== Proteome of naive B cells sorted from mouse lymph nodes (1 to 249 of 6492) ==

B cells were sorted by flow cytometry as live CD19-positive, CD93-negative cells from lymph nodes of adult C57BL/6 mice, a gate that excludes immature transitional B cells. The cells were not stimulated in culture. They served as the untreated baseline in a study of how the cytokine IL-4 regulates LRRK2, a kinase linked to Parkinson's and Crohn's disease that is expressed in B cells.

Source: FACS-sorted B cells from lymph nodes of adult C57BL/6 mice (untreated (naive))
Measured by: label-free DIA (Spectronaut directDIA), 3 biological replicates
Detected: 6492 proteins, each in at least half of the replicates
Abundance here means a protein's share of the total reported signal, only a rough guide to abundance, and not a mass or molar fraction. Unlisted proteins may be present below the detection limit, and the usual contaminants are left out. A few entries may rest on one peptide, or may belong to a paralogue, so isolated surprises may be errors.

rank,gene name,name,amount (ppm)
1,Actb,"Actin, cytoplasmic 1",72000
2,H4c1,Histone H4,60000
3,H2bc7,Histone H2B type 1-F/J/L,45000
4,H1-3,Histone H1.3,32000
5,Hist1h2af,Histone H2A type 1-F,24000
6,H3c1,Histone H3.1,18000
7,Lcp1,Plastin-2,12000
8,H1-2,Histone H1.2,11000
9,H1-1,Histone H1.1,9200
10,Gapdh,Glyceraldehyde-3-phosphate dehydrogenase,9000
11,H1-5,Histone H1.5,8900
12,H1-4,Histone H1.4,8600
13,Coro1a,Coronin-1A,8500
14,Myh9,Myosin-9,8000
15,Ppia,Peptidyl-prolyl cis-trans isomerase A,7900
16,Pfn1,Profilin-1,7700
17,Lmnb1,Lamin-B1,5700
18,Ubb/Ubc,Polyubiquitin-B,5700
19,Cfl1,Cofilin-1,5600
20,Hsp90ab1,Heat shock protein HSP 90-beta,4700
21,Tkt,Transketolase,4600
22,Hnrnpa2b1,Heterogeneous nuclear ribonucleoproteins A2/B1,4500
23,Hnrnpu,Heterogeneous nuclear ribonucleoprotein U,4400
24,Hspa8,Heat shock cognate 71 kDa protein,4300
25,Msn,Moesin,4000
26,Vim,Vimentin,3900
27,Eno1,Alpha-enolase,3800
28,Hmgb1,High mobility group protein B1,3800
29,Atp5f1b,"ATP synthase F(1) complex catalytic subunit beta, mitochondrial",3800
30,Hmgb2,High mobility group protein B2,3700
31,Samhd1,Deoxynucleoside triphosphate triphosphohydrolase SAMHD1,3600
32,Tubb4b,Tubulin beta-4B chain,3500
33,Mdh1,"Malate dehydrogenase, cytoplasmic",3500
34,Hnrnpa3,Heterogeneous nuclear ribonucleoprotein A3,3400
35,Flna,Filamin-A,3400
36,Tuba1b,Tubulin alpha-1B chain,3300
37,Macroh2a1,Core histone macro-H2A.1,3200
38,Ptpn6,Tyrosine-protein phosphatase non-receptor type 6,3200
39,Ncl,Nucleolin,3200
40,Slc25a5,ADP/ATP translocase 2,3100
41,Eef2,Elongation factor 2,3100
42,Iqgap1,Ras GTPase-activating-like protein IQGAP1,3100
43,Eef1a1,Elongation factor 1-alpha 1,3000
44,Atp5f1a,"ATP synthase F(1) complex subunit alpha, mitochondrial",3000
45,Arhgdib,Rho GDP-dissociation inhibitor 2,3000
46,Cltc,Clathrin heavy chain 1,2900
47,Serpinb1a,Leukocyte elastase inhibitor A,2700
48,Hnrnpk,Heterogeneous nuclear ribonucleoprotein K,2700
49,Ywhaz,14-3-3 protein zeta/delta,2700
50,Cap1,Adenylyl cyclase-associated protein 1,2500
51,Hnrnpm,Heterogeneous nuclear ribonucleoprotein M,2500
52,Rdx,Radixin,2300
53,Arhgdia,Rho GDP-dissociation inhibitor 1,2300
54,Pkm,Pyruvate kinase PKM,2300
55,Parp1,Poly [ADP-ribose] polymerase 1,2300
56,Mdh2,"Malate dehydrogenase, mitochondrial",2200
57,Anxa6,Annexin A6,2200
58,Aldoa,Fructose-bisphosphate aldolase A,2000
59,Alb,Albumin,2000
60,Tln1,Talin-1,2000
61,Hspd1,"60 kDa heat shock protein, mitochondrial",2000
62,Ran,GTP-binding nuclear protein Ran,1900
63,Ahcy,Adenosylhomocysteinase,1900
64,Calr,Calreticulin,1900
65,Pdia3,Protein disulfide-isomerase A3,1900
66,Ywhab,14-3-3 protein beta/alpha,1900
67,Rac1,Ras-related C3 botulinum toxin substrate 1,1900
68,Hspa5,Endoplasmic reticulum chaperone BiP,1900
69,Taldo1,Transaldolase,1800
70,Hnrnpl,Heterogeneous nuclear ribonucleoprotein L,1800
71,Pml,Protein PML,1700
72,Prdx1,Peroxiredoxin-1,1700
73,Pyhin1,Pyrin and HIN domain-containing protein 1,1600
74,Actr3,Actin-related protein 3,1600
75,Uba1,Ubiquitin-like modifier-activating enzyme 1,1600
76,Hnrnpd,Heterogeneous nuclear ribonucleoprotein D0,1600
77,Dhx9,ATP-dependent RNA helicase A,1600
78,Hsp90aa1,Heat shock protein HSP 90-alpha,1600
79,Vcp,Transitional endoplasmic reticulum ATPase,1600
80,Npm1,Nucleophosmin,1500
81,Capg,Macrophage-capping protein,1500
82,Cotl1,Coactosin-like protein,1500
83,Ptprc,Receptor-type tyrosine-protein phosphatase C,1500
84,Ldha,L-lactate dehydrogenase A chain,1500
85,Ptma,Prothymosin alpha,1500
86,Sfpq,"Splicing factor, proline- and glutamine-rich",1400
87,Gimap4,GTPase IMAP family member 4,1400
88,Ddx17,Probable ATP-dependent RNA helicase DDX17,1400
89,Tmpo,"Lamina-associated polypeptide 2, isoforms beta/delta/epsilon/gamma",1400
90,Lsp1,Lymphocyte-specific protein 1,1400
91,Rack1,Small ribosomal subunit protein RACK1,1400
92,Tpm3,Tropomyosin alpha-3 chain,1400
93,Wdr1,WD repeat-containing protein 1,1400
94,Hnrnpf,Heterogeneous nuclear ribonucleoprotein F,1300
95,Gdi2,Rab GDP dissociation inhibitor beta,1300
96,Rps3,Small ribosomal subunit protein uS3,1300
97,Aldh2,"Aldehyde dehydrogenase, mitochondrial",1300
98,Ptbp1,Polypyrimidine tract-binding protein 1,1300
99,Arpc2,Actin-related protein 2/3 complex subunit 2,1300
100,Ddx39a,ATP-dependent RNA helicase DDX39A,1300
101,Sptan1,"Spectrin alpha chain, non-erythrocytic 1",1300
102,Rcc2,Protein RCC2,1300
103,Anp32a,Acidic leucine-rich nuclear phosphoprotein 32 family member A,1300
104,Capzb,F-actin-capping protein subunit beta,1300
105,H2-Ab1,"H-2 class II histocompatibility antigen, A beta chain",1300
106,Hnrnpa1,Heterogeneous nuclear ribonucleoprotein A1,1300
107,Arpc1b,Actin-related protein 2/3 complex subunit 1B,1200
108,Vars1,Valine--tRNA ligase,1200
109,Rac2,Ras-related C3 botulinum toxin substrate 2,1200
110,Cd74,H-2 class II histocompatibility antigen gamma chain,1200
111,Rhoa,Transforming protein RhoA,1200
112,Lmnb2,Lamin-B2,1200
113,Tpi1,Triosephosphate isomerase,1200
114,Akr1b1,Aldo-keto reductase family 1 member B1,1200
115,Hnrnph1,Heterogeneous nuclear ribonucleoprotein H,1200
116,Pgk1,Phosphoglycerate kinase 1,1100
117,Hp1bp3,Heterochromatin protein 1-binding protein 3,1100
118,Clic1,Chloride intracellular channel protein 1,1100
119,Sptbn1,"Spectrin beta chain, non-erythrocytic 1",1100
120,Prpf8,Pre-mRNA-processing-splicing factor 8,1100
121,Fbl,rRNA 2'-O-methyltransferase fibrillarin,1100
122,Nme2,Nucleoside diphosphate kinase B,1100
123,Snrnp200,U5 small nuclear ribonucleoprotein 200 kDa helicase,1100
124,Snx2,Sorting nexin-2,1100
125,Lbr,Delta(14)-sterol reductase LBR,1100
126,Hsp90b1,Endoplasmin,1000
127,Eif4a2,Eukaryotic initiation factor 4A-II,1000
128,Ezr,Ezrin,1000
129,Aco2,"Aconitate hydratase, mitochondrial",1000
130,Cs,"Citrate synthase, mitochondrial",1000
131,Trap1,"Heat shock protein 75 kDa, mitochondrial",1000
132,Tagln2,Transgelin-2,1000
133,Actr2,Actin-related protein 2,990
134,Actn4,Alpha-actinin-4,970
135,Rps4x,Small ribosomal subunit protein eS4,970
136,Hnrnpc,Heterogeneous nuclear ribonucleoproteins C1/C2,960
137,Nop56,Nucleolar protein 56,950
138,Arpc4,Actin-related protein 2/3 complex subunit 4,950
139,Nono,Non-POU domain-containing octamer-binding protein,940
140,Rps3a,Small ribosomal subunit protein eS1,940
141,Dync1h1,Cytoplasmic dynein 1 heavy chain 1,930
142,H2az1/H2az2,Histone H2A.Z,930
143,H2ac20,Histone H2A type 2-C,920
144,Got2,"Aspartate aminotransferase, mitochondrial",910
145,Sub1,Activated RNA polymerase II transcriptional coactivator p15,900
146,Rplp0,Large ribosomal subunit protein uL10,890
147,Ddx5,Probable ATP-dependent RNA helicase DDX5,890
148,Cbx3,Chromobox protein homolog 3,890
149,Hspa4,Heat shock 70 kDa protein 4,890
150,Psme1,Proteasome activator complex subunit 1,880
151,Hmgb3,High mobility group protein B3,880
152,Cct8,T-complex protein 1 subunit theta,870
153,Park7,Parkinson disease protein 7 homolog,860
154,Srsf1,Serine/arginine-rich splicing factor 1,860
155,Esyt1,Extended synaptotagmin-1,850
156,Pcbp2,Poly(rC)-binding protein 2,850
157,Plcg2,"1-phosphatidylinositol 4,5-bisphosphate phosphodiesterase gamma-2",850
158,Syk,Tyrosine-protein kinase SYK,840
159,Anp32b,Acidic leucine-rich nuclear phosphoprotein 32 family member B,840
160,Dock2,Dedicator of cytokinesis protein 2,840
161,Pcbp1,Poly(rC)-binding protein 1,830
162,Ighm,Immunoglobulin heavy constant mu,830
163,Cct3,T-complex protein 1 subunit gamma,830
164,Rpsa,Small ribosomal subunit protein uS2,820
165,Rpl6,Large ribosomal subunit protein eL6,810
166,Hnrnpul2,Heterogeneous nuclear ribonucleoprotein U-like protein 2,810
167,Glud1,"Glutamate dehydrogenase 1, mitochondrial",810
168,Rpl7a,Large ribosomal subunit protein eL8,810
169,Numa1,Nuclear mitotic apparatus protein 1,810
170,Eif5a,Eukaryotic translation initiation factor 5A-1,790
171,Cyfip1,Cytoplasmic FMR1-interacting protein 1,790
172,Arpc3,Actin-related protein 2/3 complex subunit 3,780
173,Capza1,F-actin-capping protein subunit alpha-1,780
174,Il16,Pro-interleukin-16,780
175,Fermt3,Fermitin family homolog 3,770
176,Atic,Bifunctional purine biosynthesis protein ATIC,770
177,Csk,Tyrosine-protein kinase CSK,760
178,Hadha,"Trifunctional enzyme subunit alpha, mitochondrial",760
179,Swap70,Switch-associated protein 70,760
180,Actg1,"Actin, cytoplasmic 2",750
181,Atp2a3,Sarcoplasmic/endoplasmic reticulum calcium ATPase 3,740
182,Hcls1,Hematopoietic lineage cell-specific protein,740
183,Cct4,T-complex protein 1 subunit delta,740
184,Ppp2r1a,Serine/threonine-protein phosphatase 2A 65 kDa regulatory subunit A alpha isoform,730
185,Cct2,T-complex protein 1 subunit beta,730
186,Eftud2,116 kDa U5 small nuclear ribonucleoprotein component,730
187,Sf3b3,Splicing factor 3B subunit 3,710
188,Eif4a3,Eukaryotic initiation factor 4A-III,710
189,Cyrib,CYFIP-related Rac1 interactor B,700
190,Pfas,Phosphoribosylformylglycinamidine synthase,700
191,Arf1,ADP-ribosylation factor 1,700
192,Slc25a3,Solute carrier family 25 member 3,700
193,Tardbp,TAR DNA-binding protein 43,700
194,Hspe1,"10 kDa heat shock protein, mitochondrial",700
195,Nop58,Nucleolar protein 58,690
196,Khsrp,Far upstream element-binding protein 2,690
197,Rpl3,Large ribosomal subunit protein uL3,690
198,Acsf2,"Medium-chain acyl-CoA ligase ACSF2, mitochondrial",690
199,Gsn,Gelsolin,690
200,Gnai2,Guanine nucleotide-binding protein G(i) subunit alpha-2,680
201,Dbnl,Drebrin-like protein,680
202,Tcp1,T-complex protein 1 subunit alpha,680
203,Sf3b1,Splicing factor 3B subunit 1,670
204,Kpnb1,Importin subunit beta-1,670
205,Tufm,"Elongation factor Tu, mitochondrial",670
206,Apex1,DNA repair nuclease/redox regulator APEX1,670
207,Mybbp1a,Myb-binding protein 1A,660
208,Inpp5d,"Phosphatidylinositol 3,4,5-trisphosphate 5-phosphatase 1",660
209,Rps13,Small ribosomal subunit protein uS15,660
210,Rps8,Small ribosomal subunit protein eS8,660
211,Sarnp,SAP domain-containing ribonucleoprotein,650
212,Rps18,Small ribosomal subunit protein uS13,650
213,Snu13,NHP2-like protein 1,650
214,Phb2,Prohibitin-2,640
215,Hspa9,"Stress-70 protein, mitochondrial",640
216,Rps11,Small ribosomal subunit protein uS17,640
217,Fmnl1,Formin-like protein 1,630
218,Rbmx,"RNA-binding motif protein, X chromosome",630
219,Cdc42,Cell division control protein 42 homolog,630
220,Snx5,Sorting nexin-5,630
221,Dek,Protein DEK,630
222,Prpf19,Pre-mRNA-processing factor 19,630
223,Top2b,DNA topoisomerase 2-beta,620
224,Set,Protein SET,620
225,Rps12,Small ribosomal subunit protein eS12,620
226,Tcof1,Treacle protein,620
227,Ddx21,Nucleolar RNA helicase 2,610
228,Stip1,Stress-induced-phosphoprotein 1,610
229,Trim28,Transcription intermediary factor 1-beta,610
230,Lta4h,Leukotriene A-4 hydrolase,610
231,Ahsg,Alpha-2-HS-glycoprotein,610
232,H2-Aa,"H-2 class II histocompatibility antigen, A-B alpha chain",610
233,Wdfy4,WD repeat- and FYVE domain-containing protein 4,600
234,Asap2,"Arf-GAP with SH3 domain, ANK repeat and PH domain-containing protein 2",600
235,Cct5,T-complex protein 1 subunit epsilon,600
236,Sh3bgrl3,SH3 domain-binding glutamic acid-rich-like protein 3,600
237,Srsf3,Serine/arginine-rich splicing factor 3,590
238,Matr3,Matrin-3,590
239,Vdac2,Non-selective voltage-gated ion channel VDAC2,580
240,Rps7,Small ribosomal subunit protein eS7,580
241,Myl12b,Myosin regulatory light chain 12B,580
242,Eef1g,Elongation factor 1-gamma,580
243,Rab7a,Ras-related protein Rab-7a,580
244,Gpi,Glucose-6-phosphate isomerase,570
245,Dhx15,ATP-dependent RNA helicase DHX15,570
246,H2-D1,"H-2 class I histocompatibility antigen, D-B alpha chain",570
247,Elavl1,ELAV-like protein 1,570
248,Fh,"Fumarate hydratase, mitochondrial",560
249,Rps2,Small ribosomal subunit protein uS5,560

Core and linker histones rank near the top alongside actin, as expected for small resting lymphocytes whose volume is mostly nucleus. Leukocyte-restricted proteins are prominent: plastin-2 (Lcp1), coronin-1A, the phosphatase SHP-1 (Ptpn6) and Rho GDP-dissociation inhibitor 2 (Arhgdib). SAMHD1 also ranks high, a restriction factor abundant in resting immune cells.